## perm-5 – PERMeable eggshell in Caenorhabditis elegans

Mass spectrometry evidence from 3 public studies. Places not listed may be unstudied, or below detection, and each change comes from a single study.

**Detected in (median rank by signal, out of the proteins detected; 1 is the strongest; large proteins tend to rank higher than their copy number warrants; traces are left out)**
whole animal	rank 2400 of 4300 (1 study)
young adult	rank 3300 of 5400 (1 study)

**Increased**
adult day 12 vs adult day 2, both control RNAi, in whole adult Caenorhabditis elegans worms fed E. coli HT115: 2.3-fold (n=5)